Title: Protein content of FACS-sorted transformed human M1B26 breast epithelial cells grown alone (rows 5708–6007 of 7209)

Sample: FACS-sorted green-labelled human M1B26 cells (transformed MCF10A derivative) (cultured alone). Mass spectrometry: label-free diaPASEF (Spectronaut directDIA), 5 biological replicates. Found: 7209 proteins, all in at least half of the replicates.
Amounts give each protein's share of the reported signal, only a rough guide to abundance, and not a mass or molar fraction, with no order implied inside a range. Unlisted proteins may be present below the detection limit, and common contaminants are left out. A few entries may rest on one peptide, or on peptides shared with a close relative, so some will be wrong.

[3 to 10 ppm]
ADAT3 (Probable inactive tRNA-specific adenosine deaminase-like protein 3) [Q96EY9]
ADNP2 (Activity-dependent neuroprotector homeobox protein 2) [Q6IQ32]
AFG1L (AFG1-like ATPase) [Q8WV93]
ALAS1 (5-aminolevulinate synthase, non-specific, mitochondrial) [P13196]
ALG11 (GDP-Man:Man(3)GlcNAc(2)-PP-Dol alpha-1,2-mannosyltransferase) [Q2TAA5]
ALS2 (Alsin) [Q96Q42]
AMMECR1L (AMMECR1-like protein) [Q6DCA0]
ANAPC15 (Anaphase-promoting complex subunit 15) [P60006]
ANTXR1 (Anthrax toxin receptor 1) [Q9H6X2]
APC (Adenomatous polyposis coli protein) [P25054]
ARHGAP27 (Rho GTPase-activating protein 27) [Q6ZUM4]
ARL4D (ADP-ribosylation factor-like protein 4D) [P49703]
ASDURF (ASNSD1 upstream open reading frame protein) [L0R819]
ATG101 (Autophagy-related protein 101) [Q9BSB4]
ATP8B1 (Phospholipid-transporting ATPase IC) [O43520]
BCL2L1 (Bcl-2-like protein 1) [Q07817]
BCL2L2 (Bcl-2-like protein 2) [Q92843]
BID (BH3-interacting domain death agonist) [P55957]
BIN3 (Bridging integrator 3) [Q9NQY0]
BMAL1 (Basic helix-loop-helix ARNT-like protein 1) [O00327]
BNC1 (Zinc finger protein basonuclin-1) [Q01954]
BOD1 (Biorientation of chromosomes in cell division protein 1) [Q96IK1]
BRD1 (Bromodomain-containing protein 1) [O95696]
BRF1 (Transcription factor IIIB 90 kDa subunit) [Q92994]
BSCL2 (Seipin) [Q96G97]
C1orf198 (Uncharacterized protein C1orf198) [Q9H425]
C3orf33 (Protein C3orf33) [Q6P1S2]
C6orf132 (Uncharacterized protein C6orf132) [Q5T0Z8]
C8orf82 (UPF0598 protein C8orf82) [Q6P1X6]
CA9 (Carbonic anhydrase 9) [Q16790]
CAB39L (Calcium-binding protein 39-like) [Q9H9S4]
CAPN7 (Calpain-7) [Q9Y6W3]
CARD6 (Caspase recruitment domain-containing protein 6) [Q9BX69]
CASP9 (Caspase-9) [P55211]
CBLL1 (E3 ubiquitin-protein ligase Hakai) [Q75N03]
CCDC146 (Coiled-coil domain-containing protein 146) [Q8IYE0]
CCDC85C (Coiled-coil domain-containing protein 85C) [A6NKD9]
CCDC88A (Girdin) [Q3V6T2]
CCDC97 (Coiled-coil domain-containing protein 97) [Q96F63]
CCNY (Cyclin-Y) [Q8ND76]
CDK12 (Cyclin-dependent kinase 12) [Q9NYV4]
CEP350 (Centrosome-associated protein 350) [Q5VT06]
CEP76 (Centrosomal protein of 76 kDa) [Q8TAP6]
CERS6 (Ceramide synthase 6) [Q6ZMG9]
CES2 (Cocaine esterase) [O00748]
CIZ1 (Cip1-interacting zinc finger protein) [Q9ULV3]
CKAP2 (Cytoskeleton-associated protein 2) [Q8WWK9]
CLASRP (CLK4-associating serine/arginine rich protein) [Q8N2M8]
CLEC16A (Protein CLEC16A) [Q2KHT3]
CMTR2 (Cap-specific mRNA (nucleoside-2'-O-)-methyltransferase 2) [Q8IYT2]
COA5 (Cytochrome c oxidase assembly factor 5) [Q86WW8]
COMMD5 (COMM domain-containing protein 5) [Q9GZQ3]
CRY1 (Cryptochrome-1) [Q16526]
CTIF (CBP80/20-dependent translation initiation factor) [O43310]
CYB5R4 (Cytochrome b5 reductase 4) [Q7L1T6]
DAPP1 (Dual adapter for phosphotyrosine and 3-phosphotyrosine and 3-phosphoinositide) [Q9UN19]
DCBLD2 (Discoidin, CUB and LCCL domain-containing protein 2) [Q96PD2]
DDHD2 (Triacylglycerol hydrolase DDHD2) [O94830]
DEF6 (Differentially expressed in FDCP 6 homolog) [Q9H4E7]
DENND1A (DENN domain-containing protein 1A) [Q8TEH3]
DHX35 (Probable ATP-dependent RNA helicase DHX35) [Q9H5Z1]
DMAC2L (ATP synthase subunit s, mitochondrial) [Q99766]
DNAJB5 (DnaJ homolog subfamily B member 5) [O75953]
DNAJC16 (DnaJ homolog subfamily C member 16) [Q9Y2G8]
DNAJC5 (DnaJ homolog subfamily C member 5) [Q9H3Z4]
DSE (Dermatan-sulfate epimerase) [Q9UL01]
DTD2 (D-aminoacyl-tRNA deacylase 2) [Q96FN9]
DXO (Decapping and exoribonuclease protein) [O77932]
EAF1 (ELL-associated factor 1) [Q96JC9]
EEF1AKMT2 (EEF1A lysine methyltransferase 2) [Q5JPI9]
EFR3A (Protein EFR3 homolog A) [Q14156]
EIF4ENIF1 (Eukaryotic translation initiation factor 4E transporter) [Q9NRA8]
EMSY (BRCA2-interacting transcriptional repressor EMSY) [Q7Z589]
ENTPD6 (Ectonucleoside triphosphate diphosphohydrolase 6) [O75354]
ERCC5 (DNA excision repair protein ERCC-5) [P28715]
ERN1 (Serine/threonine-protein kinase/endoribonuclease IRE1) [O75460]
ESRRA (Steroid hormone receptor ERR1) [P11474]
EXTL2 (Exostosin-like 2) [Q9UBQ6]
FAM107B (Protein FAM107B) [Q9H098]
FAM185A (Protein FAM185A) [Q8N0U4]
FAM193A (Protein FAM193A) [P78312]
FAM3A (Protein FAM3A) [P98173]
FAM8A1 (Protein FAM8A1) [Q9UBU6]
FASTKD3 (FAST kinase domain-containing protein 3, mitochondrial) [Q14CZ7]
FAT1 (Protocadherin Fat 1) [Q14517]
FBXO11 (F-box only protein 11) [Q86XK2]
FBXO30 (F-box only protein 30) [Q8TB52]
FBXO42 (F-box only protein 42) [Q6P3S6]
FHOD3 (FH1/FH2 domain-containing protein 3) [Q2V2M9]
FOXC2 (Forkhead box protein C2) [Q99958]
FRA10AC1 (Protein FRA10AC1) [Q70Z53]
FZD2 (Frizzled-2) [Q14332]
GDAP1 (Ganglioside-induced differentiation-associated protein 1) [Q8TB36]
GDPD1 (Lysophospholipase D GDPD1) [Q8N9F7]
GID4 (Glucose-induced degradation protein 4 homolog) [Q8IVV7]
GIGYF1 (GRB10-interacting GYF protein 1) [O75420]
GINS3 (DNA replication complex GINS protein PSF3) [Q9BRX5]
GJB3 (Gap junction beta-3 protein) [O75712]
GTPBP3 (5-taurinomethyluridine-[tRNA] synthase subunit GTPB3, mitochondrial) [Q969Y2]
HAUS3 (HAUS augmin-like complex subunit 3) [Q68CZ6]
HAUS4 (HAUS augmin-like complex subunit 4) [Q9H6D7]
HEATR5B (HEAT repeat-containing protein 5B) [Q9P2D3]
HEMK2 (Methyltransferase HEMK2) [Q9Y5N5]
HMG20B (SWI/SNF-related matrix-associated actin-dependent regulator of chromatin subfamily E member 1-related) [Q9P0W2]
HMGA2 (High mobility group protein HMGI-C) [P52926]
HPS3 (BLOC-2 complex member HPS3) [Q969F9]
HSPBAP1 (HSPB1-associated protein 1) [Q96EW2]
HYI (Putative hydroxypyruvate isomerase) [Q5T013]
ICMT (Protein-S-isoprenylcysteine O-methyltransferase) [O60725]
IFRD2 (Interferon-related developmental regulator 2) [Q12894]
IFT56 (Intraflagellar transport protein 56) [A0AVF1]
INAVA (Innate immunity activator protein) [Q3KP66]
ING2 (Inhibitor of growth protein 2) [Q9H160]
INO80 (Chromatin-remodeling ATPase INO80) [Q9ULG1]
INPP4A (Inositol polyphosphate-4-phosphatase type I A) [Q96PE3]
INPP5B (Type II inositol 1,4,5-trisphosphate 5-phosphatase) [P32019]
IP6K1 (Inositol hexakisphosphate kinase 1) [Q92551]
ITPR1 (Inositol 1,4,5-trisphosphate-gated calcium channel ITPR1) [Q14643]
KAT8 (Histone acetyltransferase KAT8) [Q9H7Z6]
KCNN4 (Intermediate conductance calcium-activated potassium channel protein 4) [O15554]
KCTD15 (BTB/POZ domain-containing protein KCTD15) [Q96SI1]
KIF22 (Kinesin-like protein KIF22) [Q14807]
KIFC1 (Kinesin-like protein KIFC1) [Q9BW19]
KLHL42 (Kelch-like protein 42) [Q9P2K6]
LAMTOR5 (Ragulator complex protein LAMTOR5) [O43504]
LATS2 (Serine/threonine-protein kinase LATS2) [Q9NRM7]
LENG1 (Leukocyte receptor cluster member 1) [Q96BZ8]
LIMCH1 (LIM and calponin homology domains-containing protein 1) [Q9UPQ0]
LMO7 (LIM domain only protein 7) [Q8WWI1]
LRRC8C (Volume-regulated anion channel subunit LRRC8C) [Q8TDW0]
LRRC8D (Volume-regulated anion channel subunit LRRC8D) [Q7L1W4]
LSM14B (Protein LSM14 homolog B) [Q9BX40]
LYPD3 (Ly6/PLAUR domain-containing protein 3) [O95274]
LYRM7 (Complex III assembly factor LYRM7) [Q5U5X0]
LZTS2 (Leucine zipper putative tumor suppressor 2) [Q9BRK4]
MAML1 (Mastermind-like protein 1) [Q92585]
MAN1A2 (Mannosyl-oligosaccharide 1,2-alpha-mannosidase IB) [O60476]
MAPK7 (Mitogen-activated protein kinase 7) [Q13164]
MBP (Myelin basic protein) [P02686]
MCM3AP (Germinal-center associated nuclear protein) [O60318]
MCRIP1 (Mapk-regulated corepressor-interacting protein 1) [C9JLW8]
MED13 (Mediator of RNA polymerase II transcription subunit 13) [Q9UHV7]
MED13L (Mediator of RNA polymerase II transcription subunit 13-like) [Q71F56]
MED27 (Mediator of RNA polymerase II transcription subunit 27) [Q6P2C8]
MEF2A (Myocyte-specific enhancer factor 2A) [Q02078]
MEFV (Pyrin) [O15553]
METTL26 (Methyltransferase-like 26) [Q96S19]
METTL8 (tRNA N(3)-cytidine methyltransferase METTL8, mitochondrial) [Q9H825]
Mgu (Uroporphyrinogen-III synthase) [P10746]
MICA (MHC class I polypeptide-related sequence A) [Q29983]
MILR1 (Allergin-1) [Q7Z6M3]
MLYCD (Malonyl-CoA decarboxylase, mitochondrial) [O95822]
MMS22L (Protein MMS22-like) [Q6ZRQ5]
MPP7 (MAGUK p55 subfamily member 7) [Q5T2T1]
MRTFA (Myocardin-related transcription factor A) [Q969V6]
MTG2 (Mitochondrial ribosome-associated GTPase 2) [Q9H4K7]
MTMR3 (Phosphatidylinositol-3,5-bisphosphate 3-phosphatase MTMR3) [Q13615]
MYO18B (Unconventional myosin-XVIIIb) [Q8IUG5]
MZT2B/MZT2A (Mitotic-spindle organizing protein 2B) [Q6NZ67]
NAA40 (N-alpha-acetyltransferase 40) [Q86UY6]
NBEAL1 (Neurobeachin-like protein 1) [Q6ZS30]
NCBP2AS2 (Protein NCBP2AS2) [Q69YL0]
NDUFA5 (NADH dehydrogenase [ubiquinone] 1 alpha subcomplex subunit 5) [Q16718]
NEIL2 (Endonuclease 8-like 2) [Q969S2]
NEK1 (Serine/threonine-protein kinase Nek1) [Q96PY6]
NEK7 (Serine/threonine-protein kinase Nek7) [Q8TDX7]
NEU1 (Sialidase-1) [Q99519]
NKIRAS1 (NF-kappa-B inhibitor-interacting Ras-like protein 1) [Q9NYS0]
NOTCH2 (Neurogenic locus notch homolog protein 2) [Q04721]
NPRL2 (GATOR1 complex protein NPRL2) [Q8WTW4]
NT5DC3 (5'-nucleotidase domain-containing protein 3) [Q86UY8]
NUDT8 (Mitochondrial coenzyme A diphosphatase NUDT8) [Q8WV74]
NUP42 (Nucleoporin NUP42) [O15504]
OMA1 (Metalloendopeptidase OMA1, mitochondrial) [Q96E52]
OSMR (Oncostatin-M-specific receptor subunit beta) [Q99650]
P3H2 (Prolyl 3-hydroxylase 2) [Q8IVL5]
P3H3 (Prolyl 3-hydroxylase 3) [Q8IVL6]
PANK2 (Pantothenate kinase 2, mitochondrial) [Q9BZ23]
PARP14 (Protein mono-ADP-ribosyltransferase PARP14) [Q460N5]
PATJ (InaD-like protein) [Q8NI35]
PATZ1 (POZ-, AT hook-, and zinc finger-containing protein 1) [Q9HBE1]
PDCD2 (Programmed cell death protein 2) [Q16342]
PDZD8 (PDZ domain-containing protein 8) [Q8NEN9]
PEMT (Phosphatidylethanolamine N-methyltransferase) [Q9UBM1]
PEX10 (Peroxisome biogenesis factor 10) [O60683]
PIAS1 (E3 SUMO-protein ligase PIAS1) [O75925]
PIAS2 (E3 SUMO-protein ligase PIAS2) [O75928]
PIK3C2B (Phosphatidylinositol 4-phosphate 3-kinase C2 domain-containing subunit beta) [O00750]
PIKFYVE (1-phosphatidylinositol 3-phosphate 5-kinase) [Q9Y2I7]
PITPNM3 (Membrane-associated phosphatidylinositol transfer protein 3) [Q9BZ71]
PKD2 (Polycystin-2) [Q13563]
PKN1 (Serine/threonine-protein kinase N1) [Q16512]
PMS2 (Mismatch repair endonuclease PMS2) [P54278]
PNPLA2 (Patatin-like phospholipase domain-containing protein 2) [Q96AD5]
POLE2 (DNA polymerase epsilon subunit 2) [P56282]
POLE4 (DNA polymerase epsilon subunit 4) [Q9NR33]
POLRMT (DNA-directed RNA polymerase, mitochondrial) [O00411]
POMK (Protein O-mannose kinase) [Q9H5K3]
POT1 (Protection of telomeres protein 1) [Q9NUX5]
PTDSS1 (Phosphatidylserine synthase 1) [P48651]
PTEN (Phosphatidylinositol 3,4,5-trisphosphate 3-phosphatase and dual-specificity protein phosphatase PTEN) [P60484]
PTRH1 (Peptidyl-tRNA hydrolase) [Q86Y79]
R3HDM2 (R3H domain-containing protein 2) [Q9Y2K5]
RAB24 (Ras-related protein Rab-24) [Q969Q5]
RAB3IP (Rab-3A-interacting protein) [Q96QF0]
RAB4B (Ras-related protein Rab-4B) [P61018]
RAD18 (E3 ubiquitin-protein ligase RAD18) [Q9NS91]
RAET1L/RAET1G/ULBP2 (UL16-binding protein 6) [Q5VY80]
RALGAPA1 (Ral GTPase-activating protein subunit alpha-1) [Q6GYQ0]
RAP2C (Ras-related protein Rap-2c) [Q9Y3L5]
RASSF5 (Ras association domain-containing protein 5) [Q8WWW0]
RBM42 (RNA-binding protein 42) [Q9BTD8]
RDH10 (Retinol dehydrogenase 10) [Q8IZV5]
RIGI (Antiviral innate immune response receptor RIG-I) [O95786]
RMND5A (E3 ubiquitin-protein transferase RMND5A) [Q9H871]
RNF10 (E3 ubiquitin-protein ligase RNF10) [Q8N5U6]
RNGTT (mRNA-capping enzyme) [O60942]
RP9 (Retinitis pigmentosa 9 protein) [Q8TA86]
RPAP2 (Putative RNA polymerase II subunit B1 CTD phosphatase RPAP2) [Q8IXW5]
RSBN1L (Lysine-specific demethylase RSBN1L) [Q6PCB5]
SDCCAG8 (Serologically defined colon cancer antigen 8) [Q86SQ7]
SENP1 (Sentrin-specific protease 1) [Q9P0U3]
SFXN2 (Sideroflexin-2) [Q96NB2]
SGMS1 (Phosphatidylcholine:ceramide cholinephosphotransferase 1) [Q86VZ5]
SGTB (Small glutamine-rich tetratricopeptide repeat-containing protein beta) [Q96EQ0]
SH3YL1 (SH3 domain-containing YSC84-like protein 1) [Q96HL8]
SHROOM1 (Protein Shroom1) [Q2M3G4]
SIPA1L3 (Signal-induced proliferation-associated 1-like protein 3) [O60292]
SIX4 (Homeobox protein SIX4) [Q9UIU6]
SLBP (Histone RNA hairpin-binding protein) [Q14493]
SLC16A2 (Monocarboxylate transporter 8) [P36021]
SLC25A21 (Mitochondrial 2-oxodicarboxylate carrier) [Q9BQT8]
SLC2A9 (Solute carrier family 2, facilitated glucose transporter member 9) [Q9NRM0]
SLC31A1 (High affinity copper uptake protein 1) [O15431]
SLC35B4 (Nucleotide sugar transporter SLC35B4) [Q969S0]
SLC38A7 (Sodium-coupled neutral amino acid transporter 7) [Q9NVC3]
SLFN13 (Schlafen family member 13) [Q68D06]
SMAD1 (Mothers against decapentaplegic homolog 1) [Q15797]
SMPD2 (Sphingomyelin phosphodiesterase 2) [O60906]
SNX24 (Sorting nexin-24) [Q9Y343]
SNX8 (Sorting nexin-8) [Q9Y5X2]
SORBS2 (Sorbin and SH3 domain-containing protein 2) [O94875]
SPAG1 (Sperm-associated antigen 1) [Q07617]
SPIRE1 (Protein spire homolog 1) [Q08AE8]
STEAP2 (Metalloreductase STEAP2) [Q8NFT2]
STIM2 (Stromal interaction molecule 2) [Q9P246]
STK17B (Serine/threonine-protein kinase 17B) [O94768]
STXBP4 (Syntaxin-binding protein 4) [Q6ZWJ1]
STYX (Serine/threonine/tyrosine-interacting protein) [Q8WUJ0]
SUMF1 (Formylglycine-generating enzyme) [Q8NBK3]
SUPT20H (Transcription factor SPT20 homolog) [Q8NEM7]
TAF4 (Transcription initiation factor TFIID subunit 4) [O00268]
TAF6 (Transcription initiation factor TFIID subunit 6) [P49848]
TANC2 (Protein TANC2) [Q9HCD6]
TARBP2 (RISC-loading complex subunit TARBP2) [Q15633]
TASP1 (Threonine aspartase 1) [Q9H6P5]
TCF25 (Ribosome quality control complex subunit TCF25) [Q9BQ70]
TEX2 (Testis-expressed protein 2) [Q8IWB9]
TGS1 (Trimethylguanosine synthase) [Q96RS0]
TIMM10 (Mitochondrial import inner membrane translocase subunit Tim10) [P62072]
TJAP1 (Tight junction-associated protein 1) [Q5JTD0]
TJP3 (Tight junction protein ZO-3) [O95049]
TLE2 (Transducin-like enhancer protein 2) [Q04725]
TMCO6 (Transmembrane and coiled-coil domain-containing protein 6) [Q96DC7]
TMEM120A (Transmembrane protein 120A) [Q9BXJ8]
TMEM237 (Transmembrane protein 237) [Q96Q45]
TMEM254 (Transmembrane protein 254) [Q8TBM7]
TMEM263 (Transmembrane protein 263) [Q8WUH6]
TMEM40 (Transmembrane protein 40) [Q8WWA1]
TMEM9B (Transmembrane protein 9B) [Q9NQ34]
TMF1 (TATA element modulatory factor) [P82094]
TNFRSF10D (Tumor necrosis factor receptor superfamily member 10D) [Q9UBN6]
TNRC6A (Trinucleotide repeat-containing gene 6A protein) [Q8NDV7]
TRIM27 (Zinc finger protein RFP) [P14373]
TRPS1 (Zinc finger transcription factor Trps1) [Q9UHF7]
TRPT1 (tRNA 2'-phosphotransferase 1) [Q86TN4]
TSC22D4 (TSC22 domain family protein 4) [Q9Y3Q8]
TSPYL1 (Testis-specific Y-encoded-like protein 1) [Q9H0U9]
UBTD2 (Ubiquitin domain-containing protein 2) [Q8WUN7]
USF1 (Upstream stimulatory factor 1) [P22415]
USP25 (Ubiquitin carboxyl-terminal hydrolase 25) [Q9UHP3]
USP4 (Ubiquitin carboxyl-terminal hydrolase 4) [Q13107]
VPS72 (Vacuolar protein sorting-associated protein 72 homolog) [Q15906]
WASHC3 (WASH complex subunit 3) [Q9Y3C0]
WDFY3 (WD repeat and FYVE domain-containing protein 3) [Q8IZQ1]
WDR91 (WD repeat-containing protein 91) [A4D1P6]
WRN (Bifunctional 3'-5' exonuclease/ATP-dependent helicase WRN) [Q14191]
XPA (DNA repair protein complementing XP-A cells) [P23025]
XPR1 (Solute carrier family 53 member 1) [Q9UBH6]
ZBTB7A (Zinc finger and BTB domain-containing protein 7A) [O95365]
ZBTB7B (Zinc finger and BTB domain-containing protein 7B) [O15156]
ZMYND11 (Zinc finger MYND domain-containing protein 11) [Q15326]
ZNF24 (Zinc finger protein 24) [P17028]
ZNF318 (Zinc finger protein 318) [Q5VUA4]
ZNF365 (Protein ZNF365) [Q70YC5]
ZNF654 (Zinc finger protein 654) [Q8IZM8]
ZNF692 (Zinc finger protein 692) [Q9BU19]
ZNHIT6 (Box C/D snoRNA protein 1) [Q9NWK9]
ZNRD2 (Protein ZNRD2) [O60232]
ZWILCH (Protein zwilch homolog) [Q9H900]